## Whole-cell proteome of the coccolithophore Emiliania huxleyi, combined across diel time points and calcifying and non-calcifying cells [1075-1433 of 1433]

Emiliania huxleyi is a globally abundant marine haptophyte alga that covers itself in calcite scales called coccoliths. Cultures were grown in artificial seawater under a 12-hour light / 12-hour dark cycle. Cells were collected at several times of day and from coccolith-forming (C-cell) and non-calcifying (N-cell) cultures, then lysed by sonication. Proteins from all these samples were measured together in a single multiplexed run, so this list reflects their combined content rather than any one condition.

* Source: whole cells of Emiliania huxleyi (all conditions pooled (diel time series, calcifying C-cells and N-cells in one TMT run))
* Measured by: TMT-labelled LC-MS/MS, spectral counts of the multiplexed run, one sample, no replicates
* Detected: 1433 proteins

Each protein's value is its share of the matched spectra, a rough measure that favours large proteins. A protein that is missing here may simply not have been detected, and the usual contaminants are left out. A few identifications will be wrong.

| Symbol | Protein name | Share (%) |
| --- | --- | --- |
| EHUX00137_LOCUS10783 | Tim44-like domain-containing protein | 0.024 |
| EHUX00137_LOCUS28543 | SKI-interacting protein SKIP SNW domain-containing protein | 0.024 |
| A0A6T0IHQ4 | Uncharacterized protein | 0.024 |
| EHUX00137_LOCUS2407 | NADP-dependent oxidoreductase domain-containing protein | 0.024 |
| EHUX00137_LOCUS36158 | t-SNARE coiled-coil homology domain-containing protein | 0.024 |
| EMIHUDRAFT_450146 | Myosin motor domain-containing protein | 0.024 |
| EHUX00137_LOCUS45505 | Uncharacterized protein | 0.024 |
| EHUX00137_LOCUS18034 | EF-hand domain-containing protein | 0.024 |
| EMIHUDRAFT_114826 | Uncharacterized protein | 0.024 |
| EMIHUDRAFT_467196 | C2 domain-containing protein | 0.024 |
| EMIHUDRAFT_66708 | Heat shock protein Hsp70, ER | 0.024 |
| EHUX00137_LOCUS22224 | Uncharacterized protein | 0.024 |
| EHUX00137_LOCUS27786 | peptidylprolyl isomerase | 0.024 |
| EHUX00137_LOCUS21423 | 3-deoxy-7-phosphoheptulonate synthase | 0.024 |
| EHUX00137_LOCUS23424 | glutamine--tRNA ligase | 0.024 |
| EHUX00137_LOCUS34260 | Intron-binding protein aquarius | 0.024 |
| EHUX00137_LOCUS43111 | Thioredoxin domain-containing protein | 0.024 |
| EHUX00137_LOCUS46975 | cytochrome-b5 reductase | 0.024 |
| EHUX00137_LOCUS45824 | Pyruvate kinase | 0.024 |
| cox2 | Cytochrome c oxidase subunit 2 | 0.024 |
| rpl14 | Large ribosomal subunit protein uL14c | 0.024 |
| ycf3 | Photosystem I assembly protein Ycf3 | 0.024 |
| EMIHUDRAFT_438175 | Eukaryotic translation initiation factor 3 subunit I | 0.024 |
| EMIHUDRAFT_465551 | Acetoacetyl-CoA synthetase | 0.024 |
| EHUX00137_LOCUS16198 | EF-hand domain-containing protein | 0.024 |
| EHUX00137_LOCUS33622 | Uncharacterized protein | 0.024 |
| EMIHUDRAFT_437944 | FAD-binding PCMH-type domain-containing protein | 0.024 |
| EHUX00137_LOCUS37966 | W2 domain-containing protein | 0.024 |
| EHUX00137_LOCUS27009 | Electron transfer flavoprotein-ubiquinone oxidoreductase | 0.024 |
| EHUX00137_LOCUS27246 | Large ribosomal subunit protein bL28c | 0.024 |
| EHUX00137_LOCUS27434 | Suppressor of forked domain-containing protein | 0.024 |
| EHUX00137_LOCUS29195 | EF-hand domain-containing protein | 0.024 |
| EHUX00137_LOCUS31349 | Large ribosomal subunit protein uL13c | 0.024 |
| EHUX00137_LOCUS31641 | Uncharacterized protein | 0.024 |
| EHUX00137_LOCUS31791 | Uncharacterized protein | 0.024 |
| EHUX00137_LOCUS32004 | Methenyltetrahydrofolate cyclohydrolase | 0.024 |
| EMIHUDRAFT_70141 | RNA helicase | 0.024 |
| EHUX00137_LOCUS34264 | Light harvesting protein | 0.024 |
| EHUX00137_LOCUS35182 | Suppressor of forked domain-containing protein | 0.024 |
| EHUX00137_LOCUS41801 | RNA helicase | 0.024 |
| EHUX00137_LOCUS45265 | Glutamyl-tRNA reductase | 0.024 |
| EHUX00137_LOCUS47897 | Peptidyl-prolyl cis-trans isomerase | 0.024 |
| EHUX00137_LOCUS5216 | Malate synthase | 0.024 |
| EHUX00137_LOCUS18815 | NAD(P)-binding domain-containing protein | 0.024 |
| EHUX00137_LOCUS20362 | Nop domain-containing protein | 0.024 |
| EHUX00137_LOCUS17808 | S1 motif domain-containing protein | 0.024 |
| EHUX00137_LOCUS17192 | DUF2470 domain-containing protein | 0.024 |
| EHUX00137_LOCUS14068 | Fe-S cluster assembly protein SufD | 0.024 |
| EHUX00137_LOCUS12384 | histidine--tRNA ligase | 0.024 |
| EHUX00137_LOCUS11559 | Uncharacterized protein | 0.024 |
| EHUX00137_LOCUS10951 | Pre-mRNA-processing factor 19 | 0.024 |
| EHUX00137_LOCUS818 | orotate phosphoribosyltransferase | 0.024 |
| EHUX00137_LOCUS21986 | Thioredoxin domain-containing protein | 0.024 |
| EMIHUDRAFT_438145 | VWFA domain-containing protein | 0.024 |
| EMIHUDRAFT_437575 | ABM domain-containing protein | 0.024 |
| EMIHUDRAFT_421791 | Amidophosphoribosyltransferase | 0.024 |
| ALDH6 | Putative aldehyde dehydrogenase | 0.024 |
| EMIHUDRAFT_463753 | ABC transporter | 0.024 |
| EMIHUDRAFT_470443 | STI1 domain-containing protein | 0.024 |
| EMIHUDRAFT_436167 | EpsinR | 0.024 |
| EMIHUDRAFT_436181 | Myosin motor domain-containing protein | 0.024 |
| EMIHUDRAFT_457734 | Methyl-accepting transducer domain-containing protein | 0.024 |
| EHUX00137_LOCUS47336 | Peptidylprolyl isomerase | 0.024 |
| EMIHUDRAFT_425817 | peptidylprolyl isomerase | 0.024 |
| EMIHUDRAFT_469213 | Choice-of-anchor I domain-containing protein | 0.024 |
| EMIHUDRAFT_364946 | Proteasome subunit beta | 0.024 |
| EMIHUDRAFT_434731 | WW domain-containing protein | 0.024 |
| EMIHUDRAFT_449962 | Uncharacterized protein | 0.024 |
| EMIHUDRAFT_215696 | Uncharacterized protein | 0.024 |
| EMIHUDRAFT_415365 | UBA domain-containing protein | 0.024 |
| EMIHUDRAFT_442172 | Cysteine synthase | 0.024 |
| EMIHUDRAFT_364562 | Uncharacterized protein | 0.024 |
| EMIHUDRAFT_471657 | Uncharacterized protein | 0.024 |
| TK | Transketolase | 0.024 |
| EMIHUDRAFT_229773 | Uncharacterized protein | 0.024 |
| EMIHUDRAFT_225047 | ATP-grasp domain-containing protein | 0.024 |
| EMIHUDRAFT_454744 | Inosine-5'-monophosphate dehydrogenase | 0.024 |
| EHUX00137_LOCUS3701 | Tudor domain-containing protein | 0.024 |
| EMIHUDRAFT_111466 | F-actin-capping protein subunit alpha | 0.024 |
| EMIHUDRAFT_40909 | DNA replication licensing factor MCM4 | 0.024 |
| EMIHUDRAFT_447420 | Plastid lipid-associated protein/fibrillin conserved domain-containing protein | 0.024 |
| EHUX00137_LOCUS11343 | Hsp90 chaperone protein kinase-targeting subunit | 0.024 |
| EMIHUDRAFT_439420 | ABM domain-containing protein | 0.024 |
| EMIHUDRAFT_451981 | Bifunctional dihydrofolate reductase-thymidylate synthase | 0.024 |
| EMIHUDRAFT_459428 | Uncharacterized protein | 0.024 |
| EMIHUDRAFT_436342 | FCP1 homology domain-containing protein | 0.024 |
| EMIHUDRAFT_432247 | SHSP domain-containing protein | 0.024 |
| EMIHUDRAFT_469914 | Uncharacterized protein | 0.024 |
| EMIHUDRAFT_219461 | K Homology domain-containing protein | 0.024 |
| EMIHUDRAFT_471310 | Tyrosinase copper-binding domain-containing protein | 0.024 |
| EMIHUDRAFT_438321 | Glucosamine/galactosamine-6-phosphate isomerase domain-containing protein | 0.024 |
| EMIHUDRAFT_453005 | WW domain-containing protein | 0.024 |
| EMIHUDRAFT_463036 | PCI domain-containing protein | 0.024 |
| EMIHUDRAFT_461998 | Endonuclease/exonuclease/phosphatase domain-containing protein | 0.024 |
| EMIHUDRAFT_452928 | Cyclic nucleotide-binding domain-containing protein | 0.024 |
| EMIHUDRAFT_434113 | Uncharacterized protein | 0.024 |
| EMIHUDRAFT_461703 | Choice-of-anchor I domain-containing protein | 0.024 |
| EHUX00137_LOCUS23598 | Glycosyl transferase family 28 C-terminal domain-containing protein | 0.024 |
| FH | fumarate hydratase | 0.024 |
| EMIHUDRAFT_455397 | EF-hand domain-containing protein | 0.024 |
| EMIHUDRAFT_106050 | DNA helicase | 0.024 |
| EMIHUDRAFT_432696 | Polyprenyl synthetase | 0.024 |
| EMIHUDRAFT_420567 | Homoserine dehydrogenase | 0.024 |
| EMIHUDRAFT_76803 | NADP-dependent oxidoreductase domain-containing protein | 0.024 |
| EMIHUDRAFT_78573 | Peptidyl-prolyl cis-trans isomerase | 0.024 |
| EMIHUDRAFT_433442 | cyclin-dependent kinase | 0.024 |
| EMIHUDRAFT_356962 | Glycylpeptide N-tetradecanoyltransferase | 0.024 |
| EMIHUDRAFT_439489 | Uncharacterized protein | 0.024 |
| CPS1 | Carbamoyl phosphate synthetase | 0.018 |
| EMIHUDRAFT_423073 | methionine synthase | 0.018 |
| EHUX00137_LOCUS11563 | Uncharacterized protein | 0.018 |
| EMIHUDRAFT_65576 | Uncharacterized protein | 0.018 |
| EMIHUDRAFT_199661 | W2 domain-containing protein | 0.018 |
| EMIHUDRAFT_227399 | Signal recognition particle SRP54 subunit M-domain domain-containing protein | 0.018 |
| EHUX00137_LOCUS24811 | Malonyl-CoA:ACP transacylase (MAT) domain-containing protein | 0.018 |
| EMIHUDRAFT_461221 | Uncharacterized protein | 0.018 |
| EMIHUDRAFT_234356 | Uncharacterized protein | 0.018 |
| EMIHUDRAFT_113874 | Methyl-accepting transducer domain-containing protein | 0.018 |
| EMIHUDRAFT_365741 | ATP-dependent Clp protease proteolytic subunit | 0.018 |
| EMIHUDRAFT_457623 | RING-type domain-containing protein | 0.018 |
| EMIHUDRAFT_435205 | Uncharacterized protein | 0.018 |
| RME1A-1 | RME1A, RME-1/EHD family protein | 0.018 |
| EMIHUDRAFT_456611 | Histone deacetylase complex subunit SAP30 Sin3 binding domain-containing protein | 0.018 |
| CYP15 | Peptidyl-prolyl cis-trans isomerase | 0.018 |
| EMIHUDRAFT_201577 | SURP motif domain-containing protein | 0.018 |
| EMIHUDRAFT_53510 | aspartate carbamoyltransferase | 0.018 |
| EMIHUDRAFT_251416 | Uncharacterized protein | 0.018 |
| EMIHUDRAFT_441704 | Peptidase S53 domain-containing protein | 0.018 |
| EMIHUDRAFT_439754 | SAP domain-containing protein | 0.018 |
| EMIHUDRAFT_251043 | RRM domain-containing protein | 0.018 |
| EMIHUDRAFT_69517 | ATP-dependent metalloprotease FtsH | 0.018 |
| EMIHUDRAFT_194356 | DUF1499 domain-containing protein | 0.018 |
| EMIHUDRAFT_440689 | AB hydrolase-1 domain-containing protein | 0.018 |
| EMIHUDRAFT_448819 | Flagellar associated protein | 0.018 |
| Vps45 | Vps45, SM superfamily protein | 0.018 |
| EMIHUDRAFT_224177 | ArsA/GET3 Anion-transporting ATPase-like domain-containing protein | 0.018 |
| EMIHUDRAFT_351238 | Cytochrome b5 | 0.018 |
| EMIHUDRAFT_431854 | Uncharacterized protein | 0.018 |
| EHUX00137_LOCUS20819 | Uncharacterized protein | 0.018 |
| EMIHUDRAFT_432871 | Uncharacterized protein | 0.018 |
| EMIHUDRAFT_438339 | Triosephosphate isomerase | 0.018 |
| EMIHUDRAFT_435359 | Uncharacterized protein | 0.018 |
| EMIHUDRAFT_430591 | Riboflavin synthase | 0.018 |
| EMIHUDRAFT_416208 | 50S ribosomal protein L17 | 0.018 |
| EMIHUDRAFT_450844 | Uncharacterized protein | 0.018 |
| EMIHUDRAFT_631960 | Uncharacterized protein | 0.018 |
| Lhcf45_2 | Light harvesting protein | 0.018 |
| EMIHUDRAFT_433753 | Glycine cleavage system H protein | 0.018 |
| EMIHUDRAFT_214612 | UV excision repair protein RAD23 | 0.018 |
| EMIHUDRAFT_432459 | Cytochrome c oxidase subunit VIb | 0.018 |
| COPZ1-1 | Coatomer subunit zeta | 0.018 |
| EMIHUDRAFT_98444 | Uncharacterized protein | 0.018 |
| EMIHUDRAFT_103709 | Uncharacterized protein | 0.018 |
| EMIHUDRAFT_420900 | 40S ribosomal protein S27 | 0.018 |
| EMIHUDRAFT_232689 | EF-hand domain-containing protein | 0.018 |
| EMIHUDRAFT_125162 | Acetyl-CoA dehydrogenase-like C-terminal domain-containing protein | 0.018 |
| EMIHUDRAFT_237054 | J domain-containing protein | 0.018 |
| EMIHUDRAFT_450776 | Uncharacterized protein | 0.018 |
| EMIHUDRAFT_450720 | 40S ribosomal protein S26 | 0.018 |
| EMIHUDRAFT_243518 | ABM domain-containing protein | 0.018 |
| EMIHUDRAFT_253497 | Uncharacterized protein | 0.018 |
| EMIHUDRAFT_460414 | WW domain-containing protein | 0.018 |
| EMIHUDRAFT_199538 | Uncharacterized protein | 0.018 |
| EMIHUDRAFT_471402 | Uncharacterized protein | 0.018 |
| EMIHUDRAFT_457430 | Protein kinase domain-containing protein | 0.018 |
| EMIHUDRAFT_70587 | 60S ribosomal protein L3 | 0.018 |
| EMIHUDRAFT_434557 | Uncharacterized protein | 0.018 |
| EMIHUDRAFT_457412 | Uncharacterized protein | 0.018 |
| EMIHUDRAFT_444197 | UBC core domain-containing protein | 0.018 |
| EMIHUDRAFT_469085 | Thioredoxin domain-containing protein | 0.018 |
| EMIHUDRAFT_354606 | Sodium/calcium exchanger membrane region domain-containing protein | 0.018 |
| EMIHUDRAFT_315400 | Carboxyl-terminal processing protease | 0.018 |
| EMIHUDRAFT_65422 | 40S ribosomal protein S28 | 0.018 |
| EMIHUDRAFT_73196 | Cytochrome b-c1 complex subunit 6 | 0.018 |
| EMIHUDRAFT_61612 | Uncharacterized protein | 0.018 |
| EMIHUDRAFT_421357 | Cation/H+ exchanger domain-containing protein | 0.018 |
| GLN5 | glutamine synthetase | 0.018 |
| EMIHUDRAFT_117742 | ABC transporter domain-containing protein | 0.018 |
| EMIHUDRAFT_210242 | Uncharacterized protein | 0.018 |
| EHUX00137_LOCUS45113 | beta-ketoacyl-[acyl-carrier-protein] synthase III | 0.018 |
| EHUX00137_LOCUS20526 | CSN8/PSMD8/EIF3K domain-containing protein | 0.018 |
| EHUX00137_LOCUS13067 | peptidylprolyl isomerase | 0.018 |
| EHUX00137_LOCUS11077 | Ribosomal protein L37a | 0.018 |
| EHUX00137_LOCUS10627 | 30S ribosomal protein S20 | 0.018 |
| COPD | Coatomer subunit delta | 0.018 |
| EMIHUDRAFT_352050 | Sugar phosphate transporter domain-containing protein | 0.018 |
| EMIHUDRAFT_469110 | Uncharacterized protein | 0.018 |
| EMIHUDRAFT_236897 | aspartate kinase | 0.018 |
| EMIHUDRAFT_210547 | Thioredoxin domain-containing protein | 0.018 |
| EMIHUDRAFT_254142 | Mitochondrial processing peptidase alpha subunit | 0.018 |
| EMIHUDRAFT_443320 | Uncharacterized protein | 0.018 |
| EMIHUDRAFT_64876 | V-type proton ATPase subunit a | 0.018 |
| EHUX00137_LOCUS32372 | Uncharacterized protein | 0.018 |
| EHUX00137_LOCUS15446 | Lysine--tRNA ligase | 0.018 |
| EHUX00137_LOCUS682 | Uncharacterized protein | 0.018 |
| EHUX00137_LOCUS1152 | Chaperonin 10 | 0.018 |
| EHUX00137_LOCUS3280 | Uncharacterized protein | 0.018 |
| EHUX00137_LOCUS35993 | Transmembrane 9 superfamily member | 0.018 |
| EMIHUDRAFT_469452 | eIF3a PCI domain-containing protein | 0.018 |
| EMIHUDRAFT_453147 | Histone deacetylase | 0.018 |
| EMIHUDRAFT_417071 | Membrane insertase YidC/Oxa/ALB C-terminal domain-containing protein | 0.018 |
| EMIHUDRAFT_466319 | Fibronectin type III-like domain-containing protein | 0.018 |
| rps6 | Ribosomal protein S6 | 0.018 |
| EHUX00137_LOCUS39629 | TM2 domain-containing protein | 0.018 |
| EHUX00137_LOCUS30194 | PRA1 family protein | 0.018 |
| EHUX00137_LOCUS6120 | Uncharacterized protein | 0.018 |
| EHUX00137_LOCUS20185 | VDE lipocalin domain-containing protein | 0.018 |
| EHUX00137_LOCUS11438 | Uncharacterized protein | 0.018 |
| R1DYL0 | Uncharacterized protein | 0.018 |
| EHUX00137_LOCUS37478 | Uncharacterized protein | 0.018 |
| EHUX00137_LOCUS16671 | Light harvesting protein | 0.018 |
| EHUX00137_LOCUS9999 | SHOCT domain-containing protein | 0.018 |
| EMIHUDRAFT_458810 | Methyltransferase domain-containing protein | 0.018 |
| EMIHUDRAFT_107905 | ATPase F1/V1/A1 complex alpha/beta subunit nucleotide-binding domain-containing protein | 0.018 |
| EMIHUDRAFT_436284 | G10 protein | 0.018 |
| EHUX00137_LOCUS21779 | Uncharacterized protein | 0.018 |
| EHUX00137_LOCUS33345 | DUF1995 domain-containing protein | 0.018 |
| EHUX00137_LOCUS32823 | Uncharacterized protein | 0.018 |
| EHUX00137_LOCUS31719 | Uncharacterized protein | 0.018 |
| EHUX00137_LOCUS30714 | Uncharacterized protein | 0.018 |
| EHUX00137_LOCUS29553 | Uncharacterized protein | 0.018 |
| EHUX00137_LOCUS29955 | Uncharacterized protein | 0.018 |
| EHUX00137_LOCUS29452 | Dipeptidyl-peptidase | 0.018 |
| EHUX00137_LOCUS28961 | Heat shock protein 70 | 0.018 |
| EHUX00137_LOCUS28250 | Response regulatory domain-containing protein | 0.018 |
| EHUX00137_LOCUS27949 | Pinin/SDK/MemA protein domain-containing protein | 0.018 |
| EHUX00137_LOCUS25848 | Prefoldin subunit 6 | 0.018 |
| EHUX00137_LOCUS25406 | S-(hydroxymethyl)glutathione dehydrogenase | 0.018 |
| EHUX00137_LOCUS25279 | HTH myb-type domain-containing protein | 0.018 |
| EHUX00137_LOCUS25171 | tRNA-binding domain-containing protein | 0.018 |
| EHUX00137_LOCUS22839 | N-acetylneuraminate lyase | 0.018 |
| EHUX00137_LOCUS34408 | Uncharacterized protein | 0.018 |
| EHUX00137_LOCUS35693 | Uncharacterized protein | 0.018 |
| EHUX00137_LOCUS37818 | Uncharacterized protein | 0.018 |
| EHUX00137_LOCUS385 | Flavodoxin-like domain-containing protein | 0.018 |
| EHUX00137_LOCUS20497 | cystathionine gamma-lyase | 0.018 |
| EHUX00137_LOCUS14332 | Pre-mRNA processing factor 4 (PRP4)-like domain-containing protein | 0.018 |
| EHUX00137_LOCUS12880 | peptide-methionine (S)-S-oxide reductase | 0.018 |
| EHUX00137_LOCUS9233 | SGNH hydrolase-type esterase domain-containing protein | 0.018 |
| EHUX00137_LOCUS5654 | Uncharacterized protein | 0.018 |
| EHUX00137_LOCUS3325 | Glycoside hydrolase family 5 domain-containing protein | 0.018 |
| EHUX00137_LOCUS266 | Glutathione transferase | 0.018 |
| EHUX00137_LOCUS39537 | MSP domain-containing protein | 0.018 |
| EHUX00137_LOCUS47847 | Peptidase C1A papain C-terminal domain-containing protein | 0.018 |
| EHUX00137_LOCUS44694 | Dihydroxyacetone kinase | 0.018 |
| EHUX00137_LOCUS43580 | Uncharacterized protein | 0.018 |
| EHUX00137_LOCUS42890 | Glutathione S-transferase | 0.018 |
| EHUX00137_LOCUS42073 | Uncharacterized protein | 0.018 |
| EHUX00137_LOCUS40022 | Matrin-type domain-containing protein | 0.018 |
| EHUX00137_LOCUS22202 | Tryptophan synthase beta chain-like PALP domain-containing protein | 0.018 |
| EHUX00137_LOCUS17341 | Uncharacterized protein | 0.018 |
| EHUX00137_LOCUS17996 | Phytanoyl-CoA dioxygenase | 0.018 |
| EMIHUDRAFT_65828 | ATP-dependent metalloprotease FtsH | 0.018 |
| EHUX00137_LOCUS18164 | 4a-hydroxytetrahydrobiopterin dehydratase | 0.018 |
| EHUX00137_LOCUS28044 | Plastid lipid-associated protein/fibrillin conserved domain-containing protein | 0.018 |
| EHUX00137_LOCUS26723 | PPM-type phosphatase domain-containing protein | 0.018 |
| EHUX00137_LOCUS42695 | Uncharacterized protein | 0.018 |
| EMIHUDRAFT_462143 | HMG box domain-containing protein | 0.018 |
| EMIHUDRAFT_435158 | enoyl-[acyl-carrier-protein] reductase | 0.018 |
| EMIHUDRAFT_446487 | fructose-bisphosphate aldolase | 0.018 |
| EHUX00137_LOCUS27856 | HIT domain-containing protein | 0.018 |
| EMIHUDRAFT_441941 | CS domain-containing protein | 0.018 |
| EMIHUDRAFT_434327 | Rieske domain-containing protein | 0.018 |
| EHUX00137_LOCUS19319 | Phosphoribosyl-AMP cyclohydrolase | 0.018 |
| EMIHUDRAFT_418536 | Clp R domain-containing protein | 0.018 |
| EMIHUDRAFT_114012 | Uncharacterized protein | 0.018 |
| EHUX00137_LOCUS8362 | Uncharacterized protein | 0.018 |
| EHUX00137_LOCUS25955 | Upf1 domain-containing protein | 0.018 |
| EHUX00137_LOCUS31794 | peptidylprolyl isomerase | 0.018 |
| EHUX00137_LOCUS17266 | Sm protein B | 0.018 |
| EHUX00137_LOCUS13299 | E3 ubiquitin protein ligase | 0.018 |
| A0A7S3S822 | Uncharacterized protein | 0.018 |
| EHUX00137_LOCUS15016 | NADH-quinone oxidoreductase subunit D domain-containing protein | 0.018 |
| EHUX00137_LOCUS14635 | FAD/NAD(P)-binding domain-containing protein | 0.018 |
| EHUX00137_LOCUS14617 | phosphoribosylaminoimidazole carboxylase | 0.018 |
| EHUX00137_LOCUS14274 | Histidinol dehydrogenase | 0.018 |
| EHUX00137_LOCUS14077 | EF-hand domain-containing protein | 0.018 |
| EHUX00137_LOCUS12408 | Amine oxidase domain-containing protein | 0.018 |
| EHUX00137_LOCUS34048 | ornithine carbamoyltransferase | 0.018 |
| EHUX00137_LOCUS11708 | NADP-dependent oxidoreductase domain-containing protein | 0.018 |
| EHUX00137_LOCUS9994 | Protein transport protein SEC23 | 0.018 |
| EHUX00137_LOCUS7330 | Translocon-associated protein subunit alpha | 0.018 |
| EHUX00137_LOCUS54 | Ketoreductase domain-containing protein | 0.018 |
| EHUX00137_LOCUS46799 | Uncharacterized protein | 0.018 |
| EHUX00137_LOCUS34766 | Uncharacterized protein | 0.018 |
| EHUX00137_LOCUS19853 | Proteasome subunit alpha type | 0.018 |
| EHUX00137_LOCUS24678 | Methyltransferase type 11 domain-containing protein | 0.018 |
| EMIHUDRAFT_316202 | oligopeptidase A | 0.018 |
| EHUX00137_LOCUS27281 | Uncharacterized protein | 0.018 |
| EMIHUDRAFT_350670 | Uncharacterized protein | 0.018 |
| EMIHUDRAFT_455300 | Plastid lipid-associated protein/fibrillin conserved domain-containing protein | 0.018 |
| EMIHUDRAFT_436915 | ATP-dependent Clp protease proteolytic subunit | 0.018 |
| EMIHUDRAFT_363397 | Uncharacterized protein | 0.018 |
| EMIHUDRAFT_459546 | DNA-directed RNA polymerase subunit | 0.018 |
| EMIHUDRAFT_459578 | VWFA domain-containing protein | 0.018 |
| EMIHUDRAFT_427850 | UTP-monosaccharide-1-phosphate uridylyltransferase | 0.018 |
| EMIHUDRAFT_441722 | glutamine--tRNA ligase | 0.018 |
| EMIHUDRAFT_456116 | ABC transporter domain-containing protein | 0.018 |
| DXPR1 | 1-deoxy-D-xylulose-5-phosphate reductoisomerase | 0.018 |
| EMIHUDRAFT_114501 | peptidylprolyl isomerase | 0.018 |
| EMIHUDRAFT_250438 | AMP-dependent synthetase/ligase domain-containing protein | 0.018 |
| EMIHUDRAFT_449600 | Uncharacterized protein | 0.018 |
| EMIHUDRAFT_439098 | Uncharacterized protein | 0.018 |
| EMIHUDRAFT_414694 | RRM domain-containing protein | 0.018 |
| NAH2 | Transmembrane Na+/H+ exchanger | 0.018 |
| EMIHUDRAFT_436719 | Putative acetyl CoA oxidase | 0.018 |
| EMIHUDRAFT_440699 | CBS domain-containing protein | 0.018 |
| EMIHUDRAFT_437029 | Splicing factor 3B subunit 4 | 0.018 |
| EMIHUDRAFT_424674 | Serine hydroxymethyltransferase | 0.018 |
| EMIHUDRAFT_102676 | Uncharacterized protein | 0.018 |
| EMIHUDRAFT_450994 | Uncharacterized protein | 0.018 |
| EMIHUDRAFT_436846 | Rhodanese domain-containing protein | 0.018 |
| EMIHUDRAFT_434395 | 6,7-dimethyl-8-ribityllumazine synthase | 0.018 |
| EMIHUDRAFT_454249 | Uncharacterized protein | 0.018 |
| EMIHUDRAFT_103765 | Uncharacterized protein | 0.018 |
| EMIHUDRAFT_110031 | N-acetyltransferase domain-containing protein | 0.018 |
| EMIHUDRAFT_124007 | Glutamine synthetase | 0.018 |
| EMIHUDRAFT_433374 | Chalcone isomerase domain-containing protein | 0.018 |
| EMIHUDRAFT_448849 | lycopene beta-cyclase | 0.018 |
| EMIHUDRAFT_470629 | Myosin motor domain-containing protein | 0.018 |
| EMIHUDRAFT_212355 | Thioredoxin domain-containing protein | 0.018 |
| EMIHUDRAFT_109596 | Peptidyl-prolyl cis-trans isomerase | 0.018 |
| EMIHUDRAFT_235083 | Aminopeptidase | 0.018 |
| EMIHUDRAFT_221637 | Plastid lipid-associated protein/fibrillin conserved domain-containing protein | 0.018 |
| FBA2 | Fructose-bisphosphate aldolase | 0.018 |
| EHUX00137_LOCUS42897 | W2 domain-containing protein | 0.018 |
| NAR3 | Putative formate/nitrite transporter | 0.018 |
| orf 104 | Orf 104 | 0.018 |
| rps14 | Small ribosomal subunit protein uS14c | 0.018 |
| EHUX00137_LOCUS48631 | Peptidylprolyl isomerase | 0.018 |
| EHUX00137_LOCUS43940 | legumain | 0.018 |
| EHUX00137_LOCUS44058 | Thioredoxin domain-containing protein | 0.018 |
| EHUX00137_LOCUS39436 | glutamine synthetase | 0.018 |
| EMIHUDRAFT_446503 | Uncharacterized protein | 0.018 |
| EHUX00137_LOCUS38966 | Uncharacterized protein | 0.018 |
| LSM8 | U6 snRNA-associated Sm-like protein LSm8 | 0.018 |
| EHUX00137_LOCUS34655 | phosphoenolpyruvate carboxylase | 0.018 |
| EHUX00137_LOCUS34548 | Uncharacterized protein | 0.018 |
| EHUX00137_LOCUS28549 | Inositol phosphatase domain-containing protein | 0.018 |
| EHUX00137_LOCUS28534 | Uncharacterized protein | 0.018 |
| EMIHUDRAFT_439170 | Immune mapped protein 2 N-terminal domain-containing protein | 0.018 |
| EMIHUDRAFT_433073 | 40S ribosomal protein S23 | 0.018 |
| R1CX81 | Hydroxyisourate hydrolase | 0.018 |
| EHUX00137_LOCUS46686 | MPN domain-containing protein | 0.018 |
| EMIHUDRAFT_450441 | SUI1 domain-containing protein | 0.018 |
| EMIHUDRAFT_457692 | Uncharacterized protein | 0.018 |
| EMIHUDRAFT_448744 | Uncharacterized protein | 0.018 |
| EMIHUDRAFT_241727 | Thioesterase domain-containing protein | 0.018 |
| EHUX00137_LOCUS21140 | Uncharacterized protein | 0.018 |
| EMIHUDRAFT_451313 | SAM domain-containing protein | 0.018 |
| MVD1 | Diphosphomevalonate decarboxylase | 0.018 |
| EMIHUDRAFT_198017 | Mitochondrial import inner membrane translocase subunit TIM16 | 0.018 |
| EMIHUDRAFT_210303 | Uncharacterized protein | 0.018 |
| EMIHUDRAFT_451814 | Uncharacterized protein | 0.018 |
| EMIHUDRAFT_448189 | Ubiquitin-like domain-containing protein | 0.018 |
| EMIHUDRAFT_452228 | CBS domain-containing protein | 0.018 |
| EMIHUDRAFT_452618 | UDP-galactopyranose mutase | 0.018 |
| EMIHUDRAFT_358471 | Peptidase A1 domain-containing protein | 0.018 |
| EMIHUDRAFT_251065 | Ribosomal protein L7/L12 oligomerisation domain-containing protein | 0.018 |